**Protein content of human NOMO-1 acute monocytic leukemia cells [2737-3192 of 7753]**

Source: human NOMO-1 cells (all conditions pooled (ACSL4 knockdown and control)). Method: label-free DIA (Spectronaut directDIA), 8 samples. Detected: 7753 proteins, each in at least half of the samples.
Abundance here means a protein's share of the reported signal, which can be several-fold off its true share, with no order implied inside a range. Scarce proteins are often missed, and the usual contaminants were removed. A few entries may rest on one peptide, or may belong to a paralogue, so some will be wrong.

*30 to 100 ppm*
ACAA1 – 3-ketoacyl-CoA thiolase, peroxisomal [P09110]
ACSL5 – Long-chain-fatty-acid--CoA ligase 5 [Q9ULC5]
ADD3 – Gamma-adducin [Q9UEY8]
AFG2A – ATPase family gene 2 protein homolog A [Q8NB90]
AGO2 – Protein argonaute-2 [Q9UKV8]
AKR1C2 – Aldo-keto reductase family 1 member C2 [P52895]
ANKS1B – Ankyrin repeat and sterile alpha motif domain-containing protein 1B [Q7Z6G8]
APBB1IP – Amyloid beta A4 precursor protein-binding family B member 1-interacting protein [Q7Z5R6]
APOO – MICOS complex subunit MIC26 [Q9BUR5]
ARRB2 – Beta-arrestin-2 [P32121]
ASRGL1 – Isoaspartyl peptidase/L-asparaginase [Q7L266]
AVL9 – Late secretory pathway protein AVL9 homolog [Q8NBF6]
B4GALT1 – Beta-1,4-galactosyltransferase 1 [P15291]
BDH2 – Dehydrogenase/reductase SDR family member 6 [Q9BUT1]
BTAF1 – TATA-binding protein-associated factor 172 [O14981]
CALU – Calumenin [O43852]
CAPZA2 – F-actin-capping protein subunit alpha-2 [P47755]
CBX4 – E3 SUMO-protein ligase CBX4 [O00257]
CENPV – Centromere protein V [Q7Z7K6]
CERT1 – Ceramide transfer protein [Q9Y5P4]
CHD1L – Chromodomain-helicase-DNA-binding protein 1-like [Q86WJ1]
COA3 – Cytochrome c oxidase assembly factor 3 homolog, mitochondrial [Q9Y2R0]
COPS2 – COP9 signalosome complex subunit 2 [P61201]
COX5B – Cytochrome c oxidase subunit 5B, mitochondrial [P10606]
CPNE3 – Copine-3 [O75131]
CRK – Adapter molecule crk [P46108]
CUL2 – Cullin-2 [Q13617]
CUL4A – Cullin-4A [Q13619]
CUX2 – Homeobox protein cut-like 2 [O14529]
DBNL – Drebrin-like protein [Q9UJU6]
DCTN3 – Dynactin subunit 3 [O75935]
DHRS4 – Dehydrogenase/reductase SDR family member 4 [Q9BTZ2]
DHX29 – ATP-dependent RNA helicase DHX29 [Q7Z478]
DHX37 – Probable ATP-dependent RNA helicase DHX37 [Q8IY37]
DHX8 – ATP-dependent RNA helicase DHX8 [Q14562]
DIP2C – Disco-interacting protein 2 homolog C [Q9Y2E4]
DLG1 – Disks large homolog 1 [Q12959]
DST – Dystonin [Q03001]
EBNA1BP2 – Probable rRNA-processing protein EBP2 [Q99848]
EED – Polycomb protein EED [O75530]
EMC7 – Endoplasmic reticulum membrane protein complex subunit 7 [Q9NPA0]
ERLIN1 – Erlin-1 [O75477]
EXOC5 – Exocyst complex component 5 [O00471]
FAR2 – Fatty acyl-CoA reductase 2 [Q96K12]
FASTKD2 – FAST kinase domain-containing protein 2, mitochondrial [Q9NYY8]
FASTKD3 – FAST kinase domain-containing protein 3, mitochondrial [Q14CZ7]
GATD1 – Glutamine amidotransferase-like class 1 domain-containing protein 1 [Q8NB37]
GBF1 – Golgi-specific brefeldin A-resistance guanine nucleotide exchange factor 1 [Q92538]
GPAA1 – GPI-anchor transamidase component GPAA1 [O43292]
GPKOW – G-patch domain and KOW motifs-containing protein [Q92917]
GRHPR – Glyoxylate reductase/hydroxypyruvate reductase [Q9UBQ7]
GTF3C5 – General transcription factor 3C polypeptide 5 [Q9Y5Q8]
HLA-DRB1 – HLA class II histocompatibility antigen, DRB1 beta chain [P01911]
HOXA10 – Homeobox protein Hox-A10 [P31260]
IKBKB – Inhibitor of nuclear factor kappa-B kinase subunit beta [O14920]
INCENP – Inner centromere protein [Q9NQS7]
ITGA4 – Integrin alpha-4 [P13612]
KIFC1 – Kinesin-like protein KIFC1 [Q9BW19]
KLC2 – Kinesin light chain 2 [Q9H0B6]
LAGE3 – EKC/KEOPS complex subunit LAGE3 [Q14657]
MEF2D – Myocyte-specific enhancer factor 2D [Q14814]
MICALL1 – MICAL-like protein 1 [Q8N3F8]
MRPL44 – Large ribosomal subunit protein mL44 [Q9H9J2]
MRPS33 – Small ribosomal subunit protein mS33 [Q9Y291]
MYL6B – Myosin light chain 6B [P14649]
NCKAP1L – Nck-associated protein 1-like [P55160]
NDUFA2 – NADH dehydrogenase [ubiquinone] 1 alpha subcomplex subunit 2 [O43678]
NDUFB11 – NADH dehydrogenase [ubiquinone] 1 beta subcomplex subunit 11, mitochondrial [Q9NX14]
NECAP2 – Adaptin ear-binding coat-associated protein 2 [Q9NVZ3]
NGDN – Neuroguidin [Q8NEJ9]
NGLY1 – Peptide-N(4)-(N-acetyl-beta-glucosaminyl)asparagine amidase [Q96IV0]
NIPSNAP1 – Protein NipSnap homolog 1 [Q9BPW8]
NRBP1 – Nuclear receptor-binding protein [Q9UHY1]
NXN – Nucleoredoxin [Q6DKJ4]
OGFOD1 – Prolyl 3-hydroxylase OGFOD1 [Q8N543]
PATL1 – Protein PAT1 homolog 1 [Q86TB9]
PDCL3 – Phosducin-like protein 3 [Q9H2J4]
POLR2K – DNA-directed RNA polymerases I, II, and III subunit RPABC4 [P53803]
PPP6C – Serine/threonine-protein phosphatase 6 catalytic subunit [O00743]
PPP6R1 – Serine/threonine-protein phosphatase 6 regulatory subunit 1 [Q9UPN7]
PRPF39 – Pre-mRNA-processing factor 39 [Q86UA1]
PRXL2A – Peroxiredoxin-like 2A [Q9BRX8]
PTPN2 – Tyrosine-protein phosphatase non-receptor type 2 [P17706]
PUM2 – Pumilio homolog 2 [Q8TB72]
PWP2 – Periodic tryptophan protein 2 homolog [Q15269]
PXMP2 – Peroxisomal membrane protein 2 [Q9NR77]
RABL3 – Rab-like protein 3 [Q5HYI8]
RPL37A – Large ribosomal subunit protein eL43 [P61513]
RUNX2 – Runt-related transcription factor 2 [Q13950]
RUSF1 – RUS family member 1 [Q96GQ5]
SAMSN1 – SAM domain-containing protein SAMSN-1 [Q9NSI8]
SATB2 – DNA-binding protein SATB2 [Q9UPW6]
SCAMP1 – Secretory carrier-associated membrane protein 1 [O15126]
SCYL2 – SCY1-like protein 2 [Q6P3W7]
SEC24B – Protein transport protein Sec24B [O95487]
SELENOI – Ethanolaminephosphotransferase 1 [Q9C0D9]
SLBP – Histone RNA hairpin-binding protein [Q14493]
SLC25A23 – Mitochondrial adenyl nucleotide antiporter SLC25A23 [Q9BV35]
SNX6 – Sorting nexin-6 [Q9UNH7]
SPTLC2 – Serine palmitoyltransferase 2 [O15270]
SQLE – Squalene monooxygenase [Q14534]
SRP19 – Signal recognition particle 19 kDa protein [P09132]
SURF1 – Surfeit locus protein 1 [Q15526]
SYMPK – Symplekin [Q92797]
TDRD5 – Tudor domain-containing protein 5 [Q8NAT2]
THEM6 – Protein THEM6 [Q8WUY1]
TMEM165 – Putative divalent cation/proton antiporter TMEM165 [Q9HC07]
TTC38 – Tetratricopeptide repeat protein 38 [Q5R3I4]
TXLNG – Gamma-taxilin [Q9NUQ3]
UBE2A – Ubiquitin-conjugating enzyme E2 A [P49459]
UBE2E1 – Ubiquitin-conjugating enzyme E2 E1 [P51965]
UBE3A – Ubiquitin-protein ligase E3A [Q05086]
USP24 – Ubiquitin carboxyl-terminal hydrolase 24 [Q9UPU5]
WASHC5 – WASH complex subunit 5 [Q12768]
YRDC – Threonylcarbamoyl-AMP synthase [Q86U90]
ZC3H14 – Zinc finger CCCH domain-containing protein 14 [Q6PJT7]
ZDHHC3 – Palmitoyltransferase ZDHHC3 [Q9NYG2]

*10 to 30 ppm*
AARS2 – Alanine--tRNA ligase, mitochondrial [Q5JTZ9]
ABCC4 – ATP-binding cassette sub-family C member 4 [O15439]
ABCD1 – ATP-binding cassette sub-family D member 1 [P33897]
ABHD16A – Phosphatidylserine lipase ABHD16A [O95870]
ACADS – Short-chain specific acyl-CoA dehydrogenase, mitochondrial [P16219]
ACADSB – Short/branched chain specific acyl-CoA dehydrogenase, mitochondrial [P45954]
ACOX3 – Peroxisomal acyl-coenzyme A oxidase 3 [O15254]
ACP3 – Prostatic acid phosphatase [P15309]
ADAM10 – Disintegrin and metalloproteinase domain-containing protein 10 [O14672]
ADNP – Activity-dependent neuroprotector homeobox protein [Q9H2P0]
ADO – 2-aminoethanethiol dioxygenase [Q96SZ5]
AGA – N(4)-(beta-N-acetylglucosaminyl)-L-asparaginase [P20933]
AGTRAP – Type-1 angiotensin II receptor-associated protein [Q6RW13]
AKR1C3 – Aldo-keto reductase family 1 member C3 [P42330]
AKT1 – RAC-alpha serine/threonine-protein kinase [P31749]
ALDH6A1 – Methylmalonate-semialdehyde/malonate-semialdehyde dehydrogenase [acylating], mitochondrial [Q02252]
ALG8 – Dolichyl pyrophosphate Glc1Man9GlcNAc2 alpha-1,3-glucosyltransferase [Q9BVK2]
ALKBH5 – RNA demethylase ALKBH5 [Q6P6C2]
AP3B2 – AP-3 complex subunit beta-2 [Q13367]
ARAF – Serine/threonine-protein kinase A-Raf [P10398]
ARFGEF1 – Brefeldin A-inhibited guanine nucleotide-exchange protein 1 [Q9Y6D6]
ARHGAP12 – Rho GTPase-activating protein 12 [Q8IWW6]
ARL6IP6 – ADP-ribosylation factor-like protein 6-interacting protein 6 [Q8N6S5]
ARMC1 – Armadillo repeat-containing protein 1 [Q9NVT9]
ARR3 – Arrestin-C [P36575]
ASCC1 – Activating signal cointegrator 1 complex subunit 1 [Q8N9N2]
ATL2 – Atlastin-2 [Q8NHH9]
ATP5F1D – ATP synthase F(1) complex subunit delta, mitochondrial [P30049]
ATP6AP2 – Renin receptor [O75787]
BCL7B – B-cell CLL/lymphoma 7 protein family member B [Q9BQE9]
BDH1 – D-beta-hydroxybutyrate dehydrogenase, mitochondrial [Q02338]
BOD1L1 – Biorientation of chromosomes in cell division protein 1-like 1 [Q8NFC6]
BRD3 – Bromodomain-containing protein 3 [Q15059]
C11orf54 – Ester hydrolase C11orf54 [Q9H0W9]
C11orf68 – UPF0696 protein C11orf68 [Q9H3H3]
CAMK2B – Calcium/calmodulin-dependent protein kinase type II subunit beta [Q13554]
CASP1 – Caspase-1 [P29466]
CASP3 – Caspase-3 [P42574]
CASP7 – Caspase-7 [P55210]
CBL – E3 ubiquitin-protein ligase CBL [P22681]
CCDC43 – Coiled-coil domain-containing protein 43 [Q96MW1]
CCDC50 – Coiled-coil domain-containing protein 50 [Q8IVM0]
CCZ1B/CCZ1 – Vacuolar fusion protein CCZ1 homolog B [P86790]
CDK7 – Cyclin-dependent kinase 7 [P50613]
CENPC – Centromere protein C [Q03188]
CETN2 – Centrin-2 [P41208]
CFDP1 – Craniofacial development protein 1 [Q9UEE9]
CHAF1A – Chromatin assembly factor 1 subunit A [Q13111]
CHD1 – Chromodomain-helicase-DNA-binding protein 1 [O14646]
CHTOP – Chromatin target of PRMT1 protein [Q9Y3Y2]
CIAO2A – Cytosolic iron-sulfur assembly component 2A [Q9H5X1]
CKS1B – Cyclin-dependent kinases regulatory subunit 1 [P61024]
CLCC1 – Chloride channel CLIC-like protein 1 [Q96S66]
CLCN7 – H(+)/Cl(-) exchange transporter 7 [P51798]
CLEC2B – C-type lectin domain family 2 member B [Q92478]
CMSS1 – Protein CMSS1 [Q9BQ75]
CMTM7 – CKLF-like MARVEL transmembrane domain-containing protein 7 [Q96FZ5]
COG3 – Conserved oligomeric Golgi complex subunit 3 [Q96JB2]
COX7A2L – Cytochrome c oxidase subunit 7A2-like, mitochondrial [O14548]
CRABP1 – Cellular retinoic acid-binding protein 1 [P29762]
CTR9 – RNA polymerase-associated protein CTR9 homolog [Q6PD62]
CTSG – Cathepsin G [P08311]
CUL1 – Cullin-1 [Q13616]
CYP24A1 – 1,25-dihydroxyvitamin D(3) 24-hydroxylase, mitochondrial [Q07973]
CZIB – CXXC motif containing zinc binding protein [Q9NWV4]
DDX28 – Probable ATP-dependent RNA helicase DDX28 [Q9NUL7]
DDX51 – ATP-dependent RNA helicase DDX51 [Q8N8A6]
DDX52 – Probable ATP-dependent RNA helicase DDX52 [Q9Y2R4]
DDX55 – ATP-dependent RNA helicase DDX55 [Q8NHQ9]
DENND10 – DENN domain-containing protein 10 [Q8TCE6]
DHX35 – Probable ATP-dependent RNA helicase DHX35 [Q9H5Z1]
DIDO1 – Death-inducer obliterator 1 [Q9BTC0]
DLGAP5 – Disks large-associated protein 5 [Q15398]
DMAP1 – DNA methyltransferase 1-associated protein 1 [Q9NPF5]
DNAJC11 – DnaJ homolog subfamily C member 11 [Q9NVH1]
DNTTIP2 – Deoxynucleotidyltransferase terminal-interacting protein 2 [Q5QJE6]
DOCK10 – Dedicator of cytokinesis protein 10 [Q96BY6]
DTD1 – D-aminoacyl-tRNA deacylase 1 [Q8TEA8]
DUSP3 – Dual specificity protein phosphatase 3 [P51452]
EEF1AKMT1 – EEF1A lysine methyltransferase 1 [Q8WVE0]
ELOC – Elongin-C [Q15369]
ELP2 – Elongator complex protein 2 [Q6IA86]
ELP4 – Elongator complex protein 4 [Q96EB1]
EMC3 – ER membrane protein complex subunit 3 [Q9P0I2]
EMC8 – ER membrane protein complex subunit 8 [O43402]
EML3 – Echinoderm microtubule-associated protein-like 3 [Q32P44]
EPS15 – Epidermal growth factor receptor substrate 15 [P42566]
ERAP2 – Endoplasmic reticulum aminopeptidase 2 [Q6P179]
ERCC2 – General transcription and DNA repair factor IIH helicase subunit XPD [P18074]
ERI1 – 3'-5' exoribonuclease 1 [Q8IV48]
ERI3 – ERI1 exoribonuclease 3 [O43414]
EVI2B – Protein EVI2B [P34910]
FAHD1 – Oxaloacetate tautomerase FAHD1, mitochondrial [Q6P587]
FAM133B – Protein FAM133B [Q5BKY9]
FANCI – Fanconi anemia group I protein [Q9NVI1]
FBP1 – Fructose-1,6-bisphosphatase 1 [P09467]
FBXO4 – F-box only protein 4 [Q9UKT5]
FGD4 – FYVE, RhoGEF and PH domain-containing protein 4 [Q96M96]
FLYWCH2 – FLYWCH family member 2 [Q96CP2]
FMC1 – Protein FMC1 homolog [Q96HJ9]
FTSJ3 – pre-rRNA 2'-O-ribose RNA methyltransferase FTSJ3 [Q8IY81]
GADD45GIP1 – Large ribosomal subunit protein mL64 [Q8TAE8]
GALC – Galactocerebrosidase [P54803]
GATM – Glycine amidinotransferase, mitochondrial [P50440]
GEMIN2 – Gem-associated protein 2 [O14893]
GET4 – Golgi to ER traffic protein 4 homolog [Q7L5D6]
GHDC – GH3 domain-containing protein [Q8N2G8]
GIT1 – ARF GTPase-activating protein GIT1 [Q9Y2X7]
GLUL – Glutamine synthetase [P15104]
GMFB – Glia maturation factor beta [P60983]
GMPR2 – GMP reductase 2 [Q9P2T1]
GNA11 – Guanine nucleotide-binding protein subunit alpha-11 [P29992]
GNPAT – Dihydroxyacetone phosphate acyltransferase [O15228]
GOSR1 – Golgi SNAP receptor complex member 1 [O95249]
GPR89A/GPR89B – Golgi pH regulator A [B7ZAQ6]
GRB10 – Growth factor receptor-bound protein 10 [Q13322]
GRIPAP1 – GRIP1-associated protein 1 [Q4V328]
GRK6 – G protein-coupled receptor kinase 6 [P43250]
GSK3A – Glycogen synthase kinase-3 alpha [P49840]
GSTM2 – Glutathione S-transferase Mu 2 [P28161]
HAX1 – HCLS1-associated protein X-1 [O00165]
HDGFL2 – Hepatoma-derived growth factor-related protein 2 [Q7Z4V5]
HEBP1 – Heme-binding protein 1 [Q9NRV9]
HEXIM1 – Protein HEXIM1 [O94992]
HLA-DPB1 – HLA class II histocompatibility antigen, DP beta 1 chain [P04440]
HMOX2 – Heme oxygenase 2 [P30519]
HPSE – Heparanase [Q9Y251]
HSD17B8 – (3R)-3-hydroxyacyl-CoA dehydrogenase [Q92506]
HTRA2 – Serine protease HTRA2, mitochondrial [O43464]
IDH3B – Isocitrate dehydrogenase [NAD] subunit beta, mitochondrial [O43837]
IFT25 – Intraflagellar transport protein 25 homolog [Q9Y547]
IFT27 – Intraflagellar transport protein 27 homolog [Q9BW83]
ILVBL – 2-hydroxyacyl-CoA lyase 2 [A1L0T0]
IMP4 – U3 small nucleolar ribonucleoprotein protein IMP4 [Q96G21]
INTS1 – Integrator complex subunit 1 [Q8N201]
INTS3 – Integrator complex subunit 3 [Q68E01]
INTS4 – Integrator complex subunit 4 [Q96HW7]
IQGAP2 – Ras GTPase-activating-like protein IQGAP2 [Q13576]
IREB2 – Iron-responsive element-binding protein 2 [P48200]
ITGA5 – Integrin alpha-5 [P08648]
ITPA – Inosine triphosphate pyrophosphatase [Q9BY32]
JAGN1 – Protein jagunal homolog 1 [Q8N5M9]
JMJD6 – Bifunctional arginine demethylase and lysyl-hydroxylase JMJD6 [Q6NYC1]
KAT7 – Histone acetyltransferase KAT7 [O95251]
KNTC1 – Kinetochore-associated protein 1 [P50748]
KRTCAP2 – Dolichyl-diphosphooligosaccharide--protein glycosyltransferase subunit KCP2 [Q8N6L1]
LAMTOR3 – Ragulator complex protein LAMTOR3 [Q9UHA4]
LEO1 – RNA polymerase-associated protein LEO1 [Q8WVC0]
LSM14B – Protein LSM14 homolog B [Q9BX40]
LTN1 – E3 ubiquitin-protein ligase listerin [O94822]
LTV1 – Protein LTV1 homolog [Q96GA3]
MACROH2A2 – Core histone macro-H2A.2 [Q9P0M6]
MAD1L1 – Mitotic spindle assembly checkpoint protein MAD1 [Q9Y6D9]
MAN2C1 – Alpha-mannosidase 2C1 [Q9NTJ4]
MAP1S – Microtubule-associated protein 1S [Q66K74]
MBLAC2 – Acyl-coenzyme A thioesterase MBLAC2 [Q68D91]
MCEMP1 – Mast cell-expressed membrane protein 1 [Q8IX19]
MCMBP – Mini-chromosome maintenance complex-binding protein [Q9BTE3]
MEF2C – Myocyte-specific enhancer factor 2C [Q06413]
METTL3 – N(6)-adenosine-methyltransferase catalytic subunit METTL3 [Q86U44]
MGAT1 – Alpha-1,3-mannosyl-glycoprotein 2-beta-N-acetylglucosaminyltransferase [P26572]
MICOS13 – MICOS complex subunit MIC13 [Q5XKP0]
MLH1 – DNA mismatch repair protein Mlh1 [P40692]
MND1 – Meiotic nuclear division protein 1 homolog [Q9BWT6]
MOB3A – MOB kinase activator 3A [Q96BX8]
MORC3 – MORC family CW-type zinc finger protein 3 [Q14149]
MORF4L1 – Mortality factor 4-like protein 1 [Q9UBU8]
MPC1 – Mitochondrial pyruvate carrier 1 [Q9Y5U8]
MPV17 – Mitochondrial inner membrane protein Mpv17 [P39210]
MRI1 – Methylthioribose-1-phosphate isomerase [Q9BV20]
MRPL20 – Large ribosomal subunit protein bL20m [Q9BYC9]
MRPL28 – Large ribosomal subunit protein bL28m [Q13084]
MRPL3 – Large ribosomal subunit protein uL3m [P09001]
MRPL49 – Large ribosomal subunit protein mL49 [Q13405]
MRPS12 – Small ribosomal subunit protein uS12m [O15235]
MRPS18A – Large ribosomal subunit protein mL66 [Q9NVS2]
MRPS21 – Small ribosomal subunit protein bS21m [P82921]
MRPS35 – Small ribosomal subunit protein mS35 [P82673]
MRPS9 – Small ribosomal subunit protein uS9m [P82933]
MSH3 – DNA mismatch repair protein Msh3 [P20585]
MTPAP – Poly(A) RNA polymerase, mitochondrial [Q9NVV4]
MYD88 – Myeloid differentiation primary response protein MyD88 [Q99836]
MYL6 – Myosin light polypeptide 6 [P60660]
MYO1C – Unconventional myosin-Ic [O00159]
MYO5C – Unconventional myosin-Vc [Q9NQX4]
NADK – NAD kinase [O95544]
NCAPG2 – Condensin-2 complex subunit G2 [Q86XI2]
NCKIPSD – NCK-interacting protein with SH3 domain [Q9NZQ3]
NDUFA12 – NADH dehydrogenase [ubiquinone] 1 alpha subcomplex subunit 12 [Q9UI09]
NDUFAF7 – Protein arginine methyltransferase NDUFAF7, mitochondrial [Q7L592]
NDUFB5 – NADH dehydrogenase [ubiquinone] 1 beta subcomplex subunit 5, mitochondrial [O43674]
NOL11 – Nucleolar protein 11 [Q9H8H0]
NSA2 – Ribosome biogenesis protein NSA2 homolog [O95478]
NT5DC2 – 5'-nucleotidase domain-containing protein 2 [Q9H857]
NUBP1 – Cytosolic Fe-S cluster assembly factor NUBP1 [P53384]
NUDT1 – Oxidized purine nucleoside triphosphate hydrolase [P36639]
NUDT2 – Bis(5'-nucleosyl)-tetraphosphatase [asymmetrical] [P50583]
NUDT4 – Diphosphoinositol polyphosphate phosphohydrolase 2 [Q9NZJ9]
NUTF2 – Nuclear transport factor 2 [P61970]
OPA3 – Optic atrophy 3 protein [Q9H6K4]
OSBPL9 – Oxysterol-binding protein-related protein 9 [Q96SU4]
OVCA2 – Esterase OVCA2 [Q8WZ82]
P3H1 – Prolyl 3-hydroxylase 1 [Q32P28]
PAK4 – Serine/threonine-protein kinase PAK 4 [O96013]
PALS2 – Protein PALS2 [Q9NZW5]
PCBP3 – Poly(rC)-binding protein 3 [P57721]
PDHX – Pyruvate dehydrogenase protein X component, mitochondrial [O00330]
PFDN2 – Prefoldin subunit 2 [Q9UHV9]
PFDN6 – Prefoldin subunit 6 [O15212]
PHF6 – PHD finger protein 6 [Q8IWS0]
PHKA2 – Phosphorylase b kinase regulatory subunit alpha, liver isoform [P46019]
PI4K2A – Phosphatidylinositol 4-kinase type 2-alpha [Q9BTU6]
PIK3C3 – Phosphatidylinositol 3-kinase catalytic subunit type 3 [Q8NEB9]
PIK3R1 – Phosphatidylinositol 3-kinase regulatory subunit alpha [P27986]
PIP4K2C – Phosphatidylinositol 5-phosphate 4-kinase type-2 gamma [Q8TBX8]
PML – Protein PML [P29590]
POGLUT3 – Protein O-glucosyltransferase 3 [Q7Z4H8]
POGZ – Pogo transposable element with ZNF domain [Q7Z3K3]
POLA2 – DNA polymerase alpha subunit B [Q14181]
POLRMT – DNA-directed RNA polymerase, mitochondrial [O00411]
PPIL1 – Peptidyl-prolyl cis-trans isomerase-like 1 [Q9Y3C6]
PPIL2 – RING-type E3 ubiquitin-protein ligase PPIL2 [Q13356]
PPM1A – Protein phosphatase 1A [P35813]
PPP1R14B – Protein phosphatase 1 regulatory subunit 14B [Q96C90]
PPP1R18 – Phostensin [Q6NYC8]
PPP2R5A – Serine/threonine-protein phosphatase 2A 56 kDa regulatory subunit alpha isoform [Q15172]
PPWD1 – Peptidylprolyl isomerase domain and WD repeat-containing protein 1 [Q96BP3]
PREX1 – Phosphatidylinositol 3,4,5-trisphosphate-dependent Rac exchanger 1 protein [Q8TCU6]
PRPF38B – Pre-mRNA-splicing factor 38B [Q5VTL8]
PTDSS1 – Phosphatidylserine synthase 1 [P48651]
PTK2B – Protein-tyrosine kinase 2-beta [Q14289]
PUS7 – Pseudouridylate synthase 7 homolog [Q96PZ0]
PYCR3 – Pyrroline-5-carboxylate reductase 3 [Q53H96]
RAB3GAP1 – Rab3 GTPase-activating protein catalytic subunit [Q15042]
RAB4B – Ras-related protein Rab-4B [P61018]
RAB5B – Ras-related protein Rab-5B [P61020]
RAB6A – Ras-related protein Rab-6A [P20340]
RALA – Ras-related protein Ral-A [P11233]
RANBP9 – Ran-binding protein 9 [Q96S59]
RASA1 – Ras GTPase-activating protein 1 [P20936]
RASA3 – Ras GTPase-activating protein 3 [Q14644]
RASGRP2 – RAS guanyl-releasing protein 2 [Q7LDG7]
RASSF2 – Ras association domain-containing protein 2 [P50749]
RBM12B – RNA-binding protein 12B [Q8IXT5]
RBM27 – RNA-binding protein 27 [Q9P2N5]
RBM34 – RNA-binding protein 34 [P42696]
RBX1 – E3 ubiquitin-protein ligase RBX1 [P62877]
RDH14 – Retinol dehydrogenase 14 [Q9HBH5]
REEP5 – Receptor expression-enhancing protein 5 [Q00765]
REL – Proto-oncogene c-Rel [Q04864]
REPS1 – RalBP1-associated Eps domain-containing protein 1 [Q96D71]
RHOT2 – Mitochondrial Rho GTPase 2 [Q8IXI1]
RIC8A – Chaperone Ric-8A [Q9NPQ8]
RIDA – 2-iminobutanoate/2-iminopropanoate deaminase [P52758]
RIOX2 – Ribosomal oxygenase 2 [Q8IUF8]
ROCK1 – Rho-associated protein kinase 1 [Q13464]
ROCK2 – Rho-associated protein kinase 2 [O75116]
RPAP3 – RNA polymerase II-associated protein 3 [Q9H6T3]
RPP38 – Ribonuclease P protein subunit p38 [P78345]
RPRD1A – Regulation of nuclear pre-mRNA domain-containing protein 1A [Q96P16]
RSRC1 – Serine/Arginine-related protein 53 [Q96IZ7]
RYR3 – Ryanodine receptor 3 [Q15413]
SAAL1 – Protein SAAL1 [Q96ER3]
SASH3 – SAM and SH3 domain-containing protein 3 [O75995]
SCLY – Selenocysteine lyase [Q96I15]
SDHAF3 – Succinate dehydrogenase assembly factor 3, mitochondrial [Q9NRP4]
SH3GLB1 – Endophilin-B1 [Q9Y371]
SHOC2 – Leucine-rich repeat protein SHOC-2 [Q9UQ13]
SHPK – Sedoheptulokinase [Q9UHJ6]
SLC25A19 – Mitochondrial thiamine pyrophosphate carrier [Q9HC21]
SLC25A30 – Kidney mitochondrial carrier protein 1 [Q5SVS4]
SLC29A1 – Equilibrative nucleoside transporter 1 [Q99808]
SLC39A11 – Zinc transporter ZIP11 [Q8N1S5]
SMAP – Small acidic protein [O00193]
SMARCAD1 – SWI/SNF-related matrix-associated actin-dependent regulator of chromatin subfamily A containing DEAD/H box 1 [Q9H4L7]
SMARCD3 – SWI/SNF-related matrix-associated actin-dependent regulator of chromatin subfamily D member 3 [Q6STE5]
SMN1 – Survival motor neuron protein [Q16637]
SMPD4 – Sphingomyelin phosphodiesterase 4 [Q9NXE4]
SMYD3 – Histone-lysine N-methyltransferase SMYD3 [Q9H7B4]
SNRNP27 – U4/U6.U5 small nuclear ribonucleoprotein 27 kDa protein [Q8WVK2]
SPC25 – Kinetochore protein Spc25 [Q9HBM1]
SPECC1 – Cytospin-B [Q5M775]
SPOUT1 – 28S rRNA (uridine-N(3))-methyltransferase [Q5T280]
STARD7 – StAR-related lipid transfer protein 7, mitochondrial [Q9NQZ5]
STAT5B – Signal transducer and activator of transcription 5B [P51692]
STK17A – Serine/threonine-protein kinase 17A [Q9UEE5]
SUB1 – Activated RNA polymerase II transcriptional coactivator p15 [P53999]
SYNGR1 – Synaptogyrin-1 [O43759]
SYTL1 – Synaptotagmin-like protein 1 [Q8IYJ3]
TBCD – Tubulin-specific chaperone D [Q9BTW9]
TES – Testin [Q9UGI8]
TEX10 – Testis-expressed protein 10 [Q9NXF1]
TGFB1 – Transforming growth factor beta-1 proprotein [P01137]
THEMIS2 – Protein THEMIS2 [Q5TEJ8]
THG1L – Probable tRNA(His) guanylyltransferase [Q9NWX6]
THOC1 – THO complex subunit 1 [Q96FV9]
TIGAR – Fructose-2,6-bisphosphatase TIGAR [Q9NQ88]
TIMM22 – Mitochondrial import inner membrane translocase subunit Tim22 [Q9Y584]
TLE4 – Transducin-like enhancer protein 4 [Q04727]
TM9SF1 – Transmembrane 9 superfamily member 1 [O15321]
TMEM123 – Porimin [Q8N131]
TMEM126A – Transmembrane protein 126A [Q9H061]
TMEM126B – Complex I assembly factor TMEM126B, mitochondrial [Q8IUX1]
TMEM192 – Transmembrane protein 192 [Q8IY95]
TMEM97 – Sigma intracellular receptor 2 [Q5BJF2]
TMOD1 – Tropomodulin-1 [P28289]
TMSB4X – Thymosin beta-4 [P62328]
TNPO3 – Transportin-3 [Q9Y5L0]
TNS3 – Tensin-3 [Q68CZ2]
TOLLIP – Toll-interacting protein [Q9H0E2]
TRAPPC3 – Trafficking protein particle complex subunit 3 [O43617]
TRIM33 – E3 ubiquitin-protein ligase TRIM33 [Q9UPN9]
TRMT112 – Multifunctional methyltransferase subunit TRM112-like protein [Q9UI30]
TRMT1L – tRNA (guanine(27)-N(2))-dimethyltransferase [Q7Z2T5]
TTI1 – TELO2-interacting protein 1 homolog [O43156]
TUBGCP4 – Gamma-tubulin complex component 4 [Q9UGJ1]
TXLNA – Alpha-taxilin [P40222]
UBAP2 – Ubiquitin-associated protein 2 [Q5T6F2]
UBR5 – E3 ubiquitin-protein ligase UBR5 [O95071]
UNC45A – Protein unc-45 homolog A [Q9H3U1]
UPF2 – Regulator of nonsense transcripts 2 [Q9HAU5]
VIRMA – Protein virilizer homolog [Q69YN4]
VKORC1 – Vitamin K epoxide reductase complex subunit 1 [Q9BQB6]
VPS11 – Vacuolar protein sorting-associated protein 11 homolog [Q9H270]
VPS51 – Vacuolar protein sorting-associated protein 51 homolog [Q9UID3]
VPS52 – Vacuolar protein sorting-associated protein 52 homolog [Q8N1B4]
VTI1B – Vesicle transport through interaction with t-SNAREs homolog 1B [Q9UEU0]
WAPL – Wings apart-like protein homolog [Q7Z5K2]
WASF2 – Actin-binding protein WASF2 [Q9Y6W5]
WDR4 – tRNA (guanine-N(7)-)-methyltransferase non-catalytic subunit WDR4 [P57081]
WDR6 – tRNA (34-2'-O)-methyltransferase regulator WDR6 [Q9NNW5]
XRCC4 – DNA repair protein XRCC4 [Q13426]
XRN1 – 5'-3' exoribonuclease 1 [Q8IZH2]
YIPF4 – Protein YIPF4 [Q9BSR8]
YLPM1 – YLP motif-containing protein 1 [P49750]
ZC3H18 – Zinc finger CCCH domain-containing protein 18 [Q86VM9]
ZNF439 – Zinc finger protein 439 [Q8NDP4]
ZNF622 – Cytoplasmic 60S subunit biogenesis factor ZNF622 [Q969S3]
ZNF654 – Zinc finger protein 654 [Q8IZM8]